Homo sapiens CTR9 (RNA polymerase-associated protein CTR9 homolog) (entries 1 to 227 of 681)

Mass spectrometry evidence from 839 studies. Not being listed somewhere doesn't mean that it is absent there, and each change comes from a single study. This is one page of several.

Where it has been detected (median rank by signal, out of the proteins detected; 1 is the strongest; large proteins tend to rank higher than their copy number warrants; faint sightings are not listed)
- blood neutrophils [no. 91 of 4500 (3 studies, 45 to 1700)]
- LM2 cells [no. 430 of 7400 (1 study)]
- D283 Med cells [no. 490 of 9600 (1 study)]
- cervical squamous cell carcinoma cells [no. 500 of 6300 (1 study)]
- TEX cells [no. 590 of 6800 (1 study)]
- OV81.2 cells [no. 640 of 7200 (1 study)]
- fibroblasts (Homo sapiens with Human betaherpesvirus 5) [no. 740 of 6900 (1 study)]
- OV231 cells [no. 790 of 7200 (1 study)]
- 1321N1 cells [no. 990 of 11000 (1 study)]
- iPSC-derived neural cells [no. 920 of 8300 (1 study)]
- NCI-H1568 cells [no. 870 of 7200 (1 study)]
- osteosarcoma cells [no. 870 of 7100 (1 study)]
- T-ALL cells [no. 720 of 4800 (2 studies, 700 to 730)]
- A549 cells (Homo sapiens with Simian adenovirus Y25 with Severe acute respiratory syndrome coronavirus 2) [no. 840 of 6400 (1 study)]
- HaCaT cells (Homo sapiens with Human alphaherpesvirus 1) [no. 810 of 5800 (1 study)]
- SNU-C5 cells (Homo sapiens with Escherichia coli) [no. 1000 of 9100 (1 study)]
- SCaBER cells [no. 800 of 5400 (1 study)]
- ovarian clear cell carcinoma cells [no. 860 of 6100 (1 study)]
- GP2d cells [no. 880 of 6200 (1 study)]
- HLE-B3 cells [no. 760 of 4600 (1 study)]
- SNU-C5 cells [no. 1000 of 8000 (1 study)]
- giant cell tumor of bone cells [no. 960 of 7000 (1 study)]
- alveoli [no. 430 of 1400 (1 study)]
- RC-K8 cells [no. 1000 of 7800 (1 study)]
- OCI-Ly1 cells [no. 1100 of 7900 (1 study)]
- PEO1 cells [no. 960 of 6300 (1 study)]
- KYSE-270 cells [no. 1100 of 8300 (1 study)]
- MEL202 R625G-DEG cells [no. 1100 of 7900 (1 study)]
- NALM-6 cells [no. 1100 of 8100 (1 study)]
- 293T cells (Homo sapiens with Severe acute respiratory syndrome coronavirus 2) [no. 1100 of 7600 (1 study)]
- SK-N-SH cells [no. 780 of 3300 (1 study)]
- iPSC-derived retinal pigment epithelium [no. 1200 of 7600 (1 study)]
- HCCLM3 cells [no. 1000 of 5800 (1 study)]
- SU.86.86 cells [no. 1200 of 7900 (1 study)]
- LNCaP AI cells [no. 1100 of 6700 (1 study)]
- NBL-S cells [no. 860 of 3900 (1 study)]
- stem cell-derived cerebral organoids [no. 1000 of 5600 (1 study)]
- bone marrow mesenchymal stem cells [no. 1200 of 7100 (1 study)]
- LM3 cells [no. 1000 of 5300 (1 study)]
- TIG-3 cells [no. 1200 of 6700 (1 study)]
- cancer cell lines [no. 1200 of 6900 (2 studies, 970 to 1500)]
- SK-N-SH cells (Homo sapiens with West Nile virus) [no. 840 of 3200 (1 study)]
- iPSC-derived neuronal cells [no. 1300 of 7600 (1 study)]
- KM12 cells [no. 1100 of 5500 (2 studies, 1000 to 1200)]
- LS180 cells [no. 1600 of 11000 (1 study)]
- KM12L4a cells [no. 1100 of 5600 (1 study)]
- cultured breast cell line [no. 1300 of 6900 (1 study)]
- NCI-H929 cells [no. 1400 of 8500 (1 study)]
- THP-1 macrophages (Homo sapiens with Vaccinia virus) [no. 1300 of 7200 (1 study)]
- SF188 cells [no. 830 of 2800 (1 study)]
- SK-N-SH cells (Homo sapiens with Japanese encephalitis virus) [no. 890 of 3200 (1 study)]
- Hep3B2.1-7 cells [no. 1300 of 6600 (1 study)]
- kidney tubular epithelial cells [no. 1500 of 9200 (1 study)]
- A673 cells [no. 1200 of 5900 (2 studies, 720 to 1700)]
- SK-MEL-147 cells [no. 1400 of 8000 (1 study)]
- 1BR3-hTERT cells [no. 1400 of 7400 (1 study)]
- embryoid bodies [no. 1400 of 7200 (1 study)]
- A-498 cells [no. 1400 of 7400 (1 study)]
- JJN-3 cells [no. 1500 of 8400 (1 study)]
- U1 cells (Homo sapiens with Human immunodeficiency virus 1) [no. 1300 of 6400 (1 study)]
- NLF cells [no. 970 of 3600 (1 study)]
- renal proximal tubular epithelial cells (Homo sapiens with BK polyomavirus) [no. 1400 of 7500 (1 study)]
- renal proximal tubular epithelial cells [no. 1400 of 7500 (1 study)]
- Flp-In T-REx 293 cells [no. 1500 of 8300 (1 study)]
- hESC-derived organoids [no. 1400 of 7200 (1 study)]
- lymphoma cell lines [no. 1600 of 9100 (1 study)]
- HAP1 cells [no. 1400 of 7000 (12 studies, middle half 1100 to 2100)]
- A549 cells (Homo sapiens with Human adenovirus C serotype 5) [no. 1300 of 5600 (1 study)]
- BT-549 cells [no. 1400 of 7000 (3 studies, 1300 to 2500)]
- KBM-7 cells [no. 1500 of 7500 (1 study)]
- MCF7 and T47D cells [no. 1500 of 7400 (1 study)]
- OVCAR-3 cells [no. 1600 of 8700 (2 studies, 610 to 2600)]
- HFFF-TERT fibroblasts (Homo sapiens with Human betaherpesvirus 5) [no. 1500 of 7000 (2 studies, 1100 to 1800)]
- SEM cells [no. 1600 of 8100 (1 study)]
- SH-SY5Y cells [no. 1500 of 7500 (13 studies, middle half 1200 to 2100)]
- A549-hACE2 cells [no. 1500 of 6700 (1 study)]
- A549-hACE2 cells (Homo sapiens with Severe acute respiratory syndrome coronavirus 2) [no. 1500 of 6700 (1 study)]
- osteoblasts [no. 1500 of 7100 (1 study)]
- SNU-423 cells [no. 1500 of 6600 (1 study)]
- TT cells [no. 1600 of 8100 (1 study)]
- urothelial cells (Homo sapiens with BK polyomavirus) [no. 1600 of 7500 (1 study)]
- A431 cells [no. 1600 of 8000 (2 studies, 1400 to 1900)]
- Jurkat cells [no. 1400 of 6200 (17 studies, middle half 1200 to 1800)]
- Huh7 cells (Homo sapiens with Severe acute respiratory syndrome coronavirus 2) [no. 1400 of 5900 (2 studies, 1200 to 1600)]
- embryonic stem cells [no. 1600 of 7100 (6 studies, 1000 to 3300)]
- N/TERT-1 keratinocytes [no. 1500 of 6900 (1 study)]
- exocrine pancreas [no. 1500 of 6700 (1 study)]
- Huh7 cells (Homo sapiens with SARS coronavirus) [no. 1500 of 6500 (1 study)]
- CHME3 cells [no. 1200 of 3800 (1 study)]
- MOLT-4 cells [no. 1400 of 5600 (2 studies, 1100 to 1800)]
- urothelial cells [no. 1700 of 7500 (1 study)]
- acute myeloid leukemia cells [no. 1300 of 4300 (1 study)]
- T47D cells [no. 1400 of 5600 (5 studies, 940 to 2300)]
- HEL92.1.7 cells [no. 1500 of 5800 (1 study)]
- OCI-AML2 cells [no. 1400 of 5200 (2 studies, 1200 to 1600)]
- MDA-MB-231-LM2 cells [no. 1400 of 5600 (1 study)]
- 293T cells [no. 1400 of 5400 (2 studies, 1200 to 1700)]
- NIH:OVCAR-3 cells [no. 1400 of 4900 (1 study)]
- placenta barrier model [no. 1600 of 7000 (1 study)]
- HFFF-TERT fibroblasts [no. 1600 of 6900 (2 studies, 1400 to 1800)]
- SKM-1 cells [no. 1500 of 6000 (1 study)]
- fibroblasts [no. 1700 of 7300 (3 studies, 950 to 2400)]
- LGG275 astrocytoma cells [no. 1400 of 5300 (1 study)]
- 22Rv1 cells [no. 1400 of 5200 (7 studies, 790 to 2500)]
- cultured cancer cells [no. 1800 of 8300 (1 study)]
- HFFF-TERT fibroblasts (Homo sapiens with Vaccinia virus) [no. 1700 of 6900 (2 studies, 1500 to 1900)]
- COR-L24 cells [no. 1900 of 8500 (1 study)]
- CD34+ hematopoietic stem/progenitor cells [no. 1700 of 7000 (1 study)]
- UT-7 cells [no. 1600 of 5900 (1 study)]
- BLM cells [no. 1800 of 7700 (1 study)]
- dermal microvascular endothelial cells [no. 1700 of 6700 (2 studies, 980 to 2400)]
- HT-1080 cells [no. 1600 of 6200 (4 studies, 750 to 2700)]
- IGROV1 cells [no. 1500 of 5200 (1 study)]
- SK-BR-3 cells [no. 1600 of 5600 (1 study)]
- ARPE-19 cells [no. 1900 of 8300 (1 study)]
- RKO cells [no. 1600 of 5600 (8 studies, middle half 1400 to 2000)]
- MM6 cells [no. 1600 of 5900 (1 study)]
- OPM-2 cells [no. 1900 of 8100 (1 study)]
- KG-1 cells [no. 1600 of 6000 (1 study)]
- pancreatic islets [no. 1600 of 5800 (2 studies, 1400 to 1900)]
- Ewing sarcoma xenograft tumors (Homo sapiens with Mus musculus) [no. 1600 of 5600 (1 study)]
- Hs 578T cells [no. 1600 of 5600 (2 studies, 1100 to 2100)]
- induced pluripotent stem cells [no. 1900 of 7300 (17 studies, middle half 1500 to 2500)]
- JeKo-1 cells [no. 1600 of 5500 (1 study)]
- MFM223 and MDA-MB-231 cells [no. 1800 of 6900 (1 study)]
- Mono-Mac-6 cells [no. 1700 of 6000 (1 study)]
- MDA-MB-468 cells [no. 1700 of 6200 (4 studies, 1500 to 2000)]
- low-grade serous ovarian cancer cells [no. 1300 of 3400 (1 study)]
- Mast97 cells [no. 2100 of 8700 (1 study)]
- Panc 10.05 cells [no. 1600 of 5500 (1 study)]
- Huh7 cells (Homo sapiens with MERS coronavirus) [no. 1800 of 6900 (1 study)]
- JHOC-5 cells [no. 1800 of 6900 (2 studies, 1600 to 2100)]
- CHP-212 cells [no. 970 of 1900 (1 study)]
- SK-MEL-2 cells [no. 1800 of 6600 (1 study)]
- gastric cancer cell lines [no. 1900 of 7500 (1 study)]
- HFFF-TERT fibroblasts (Homo sapiens with human cytomegalovirus) [no. 1700 of 5800 (1 study)]
- neural progenitor cells [no. 1900 of 7300 (3 studies, 1200 to 2600)]
- medulloblastoma tumor [no. 2000 of 8300 (1 study)]
- SIG-M5 cells [no. 1700 of 5800 (1 study)]
- trophectoderm-like cells [no. 2100 of 8600 (1 study)]
- AsPC-1 cells [no. 1700 of 5300 (2 studies, 1500 to 1800)]
- CD4+ T cells [no. 2000 of 7700 (2 studies, 1600 to 2400)]
- EOL-1 cells [no. 1700 of 5900 (1 study)]
- HCT116 cells [no. 1600 of 5300 (33 studies, middle half 1400 to 2000)]
- HL-60 cells [no. 1700 of 5500 (4 studies, 780 to 2500)]
- A549 cells (Homo sapiens with Influenza B virus) [no. 1700 of 5300 (1 study)]
- RS4;11 cells [no. 1800 of 5800 (1 study)]
- SK-N-BE(2) cells (Homo sapiens with Human alphaherpesvirus 3) [no. 1700 of 5600 (1 study)]
- iPSC-derived astrocytes (Homo sapiens with JC polyomavirus) [no. 2000 of 7600 (1 study)]
- MIA PaCa-2 cells [no. 1800 of 6100 (8 studies, middle half 1700 to 1900)]
- Calu-3 cells [no. 2000 of 7400 (2 studies, 940 to 3100)]
- PeTa cells [no. 1400 of 3700 (1 study)]
- DAOY cells [no. 1800 of 5900 (2 studies, 1500 to 2100)]
- T2 cells [no. 1600 of 4700 (1 study)]
- Huh7 cells [no. 2000 of 7400 (9 studies, middle half 1600 to 2300)]
- KG-1a cells [no. 1800 of 6000 (1 study)]
- A549 cells (Homo sapiens with Severe acute respiratory syndrome coronavirus 2) [no. 1800 of 6000 (2 studies, 1500 to 2100)]
- WaGa cells (Homo sapiens with Merkel cell polyomavirus) [no. 1500 of 4200 (1 study)]
- HaCaT cells [no. 2100 of 8400 (3 studies, 800 to 2600)]
- OVSAHO cells [no. 1700 of 5000 (1 study)]
- Ishikawa cells [no. 1700 of 5400 (2 studies, 1500 to 2000)]
- LP-1 cells [no. 2100 of 8100 (1 study)]
- CD8+ CAR-T cells [no. 1900 of 6400 (1 study)]
- bone marrow stromal stem cells [no. 1400 of 3700 (1 study)]
- ES-2 cells [no. 1700 of 4800 (1 study)]
- tumor pericytes [no. 1800 of 5600 (1 study)]
- BT-20 cells [no. 1900 of 6000 (2 studies, 950 to 2800)]
- medulloblastoma [no. 2100 of 7700 (2 studies, 2000 to 2200)]
- peripheral blood leukocytes [no. 1500 of 4100 (1 study)]
- MCF-7 cells [no. 1900 of 6400 (21 studies, middle half 1300 to 2400)]
- VM-Cub-1 cells [no. 1200 of 2400 (1 study)]
- HFFF2 cells (Homo sapiens with Human betaherpesvirus 5) [no. 2000 of 6800 (1 study)]
- UM-UC-3 cells [no. 1600 of 4100 (2 studies, 1500 to 1600)]
- MRC-5 cells (Homo sapiens with Simian adenovirus Y25 with Severe acute respiratory syndrome coronavirus 2) [no. 1900 of 5900 (1 study)]
- Caco-2 cells [no. 1700 of 5200 (5 studies, 790 to 2700)]
- HPAC cells [no. 1900 of 6100 (1 study)]
- SET-2 cells [no. 1900 of 5900 (1 study)]
- pluripotent stem cells [no. 1800 of 5600 (1 study)]
- bone marrow plasma cells [no. 1900 of 5900 (1 study)]
- HFFF2 cells [no. 2000 of 6700 (1 study)]
- NCI-H292 cells [no. 1900 of 6000 (1 study)]
- MUTZ-3 cells [no. 1600 of 4200 (1 study)]
- testis [no. 1800 of 5700 (1 study)]
- LPS141 cells [no. 2000 of 6600 (1 study)]
- LOUCY cells [no. 1500 of 3600 (1 study)]
- WM239A cells [no. 2100 of 7200 (1 study)]
- HBLAK cells [no. 1200 of 2400 (1 study)]
- induced neurons [no. 2000 of 6700 (4 studies, 1300 to 3400)]
- U937 cells [no. 1800 of 5400 (6 studies, 740 to 2500)]
- prostate cancer cells [no. 2300 of 8400 (2 studies, 2100 to 2400)]
- memory T cells [no. 1800 of 5500 (1 study)]
- OECM-1 cells [no. 2000 of 6700 (1 study)]
- HEK293A cells [no. 1600 of 4400 (1 study)]
- ML-2 cells [no. 1900 of 5800 (1 study)]
- KARPAS-45 cells [no. 1400 of 3400 (1 study)]
- SUM159PT cells [no. 1900 of 5600 (5 studies, 1600 to 3000)]
- NCI-H1975 cells [no. 2200 of 7900 (1 study)]
- neural stem cells [no. 2300 of 8400 (2 studies, 2100 to 2500)]
- peripheral blood mononuclear cells [no. 2000 of 6100 (4 studies, 1300 to 4600)]
- HMC3 cells [no. 2300 of 8100 (2 studies, 2100 to 2500)]
- peripheral blood leukemia cells [no. 1900 of 5600 (3 studies, 1800 to 2100)]
- mesenchymal stem cells [no. 2100 of 6900 (2 studies, 1900 to 2300)]
- astrocytes (Homo sapiens with Human immunodeficiency virus 1 with Severe acute respiratory syndrome coronavirus 2) [no. 1900 of 5600 (1 study)]
- OCI-AML5 cells [no. 1900 of 5900 (1 study)]
- H460 cells [no. 1800 of 4800 (2 studies, 1100 to 2400)]
- HSMM-C3 cells [no. 1600 of 4100 (1 study)]
- Kasumi-1 cells [no. 1700 of 4500 (3 studies, 1400 to 1900)]
- SK-MEL-28 cells [no. 2100 of 7000 (2 studies)]
- LN-229 cells [no. 1400 of 2900 (1 study)]
- astrocytes [no. 1900 of 5600 (1 study)]
- HEK293T cells [no. 1900 of 5700 (37 studies, middle half 1500 to 2200)]
- A549 cells (Homo sapiens with Influenza A virus) [no. 2200 of 7100 (4 studies, 1000 to 2400)]
- MDA-MB-231 cells [no. 1800 of 4900 (30 studies, middle half 1500 to 2400)]
- A375 cells [no. 2000 of 6000 (13 studies, middle half 1600 to 2400)]
- LNCaP cells [no. 2100 of 6300 (5 studies, 1100 to 3000)]
- prostate cancer organoids [no. 2200 of 7100 (1 study)]
- VCaP cells [no. 2000 of 6300 (2 studies, 2000 to 2100)]
- SW480 cells [no. 2200 of 6900 (7 studies, 1300 to 3200)]
- MOLT-16 cells [no. 1500 of 3400 (1 study)]
- Calu-3 cells (Homo sapiens with Severe acute respiratory syndrome coronavirus 2) [no. 2200 of 7400 (4 studies, 1200 to 3300)]
- CCRF-CEM cells [no. 1600 of 3600 (1 study)]
- iPSC-derived cardiac cells [no. 2200 of 6800 (1 study)]
- A2780 cells [no. 2200 of 7300 (3 studies, 1200 to 2800)]
- diffuse intrinsic pontine glioma cells [no. 1300 of 2600 (1 study)]
- OCI-AML3 cells [no. 1700 of 4300 (3 studies, 1400 to 2400)]
- PLB-985 cells [no. 2000 of 5900 (1 study)]
- MAST109 cells [no. 2400 of 8700 (1 study)]